**ADY3 (Accumulates dyads protein 3), Saccharomyces cerevisiae**

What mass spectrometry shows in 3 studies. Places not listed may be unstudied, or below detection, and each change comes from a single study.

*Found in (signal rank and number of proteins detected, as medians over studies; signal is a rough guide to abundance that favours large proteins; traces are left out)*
meiotic cells  no. 1000 of 2600 (1 study)

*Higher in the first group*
10 h vs 0 h in sporulation medium — diploid SK1 budding yeast cells — 1.7× (n=3)

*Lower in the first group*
ndt80 deletion vs wild type, both at 10 h in sporulation medium — diploid SK1 budding yeast cells — 1.9× (n=3)

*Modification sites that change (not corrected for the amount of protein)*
S117 phosphorylation (Q07732): 80 min (anaphase I) vs 50 min (metaphase I) after prophase I release — meiotic Saccharomyces cerevisiae SK1 GAL-NDT80 GAL4.ER cells synchronised by prophase I arrest and release — 2.6× higher (n=2)
T171 phosphorylation (Q07732): 80 min (anaphase I) vs 50 min (metaphase I) after prophase I release — meiotic Saccharomyces cerevisiae SK1 GAL-NDT80 GAL4.ER cells synchronised by prophase I arrest and release — 3.3× higher (n=2)